## HRH4 – Histamine H4 receptor in Homo sapiens [Q9H3N8]

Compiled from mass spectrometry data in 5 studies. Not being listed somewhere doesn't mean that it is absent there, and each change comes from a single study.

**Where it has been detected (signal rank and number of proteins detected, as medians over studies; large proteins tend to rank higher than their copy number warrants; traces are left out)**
- SW1463 cells: #640 of 8600 (1 study)
- EGI-1 cells: #2700 of 5800 (1 study)
- monocyte-derived macrophages: #3400 of 5800 (1 study)

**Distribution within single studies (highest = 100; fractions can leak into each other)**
- fractions of neural stem cells: cytosol 100, whole 61, nucleus 26

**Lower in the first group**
- human Huh7 hepatoma cells; 10 mM FAC with copper vs 10 mM FAC alone: 1.7x (n=4)

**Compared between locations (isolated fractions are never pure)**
- human neural stem cells; nucleus vs whole cell input: 2.3x lower (n=4)
- human neural stem cells; nucleus vs cytosol: 3.9x lower (n=4)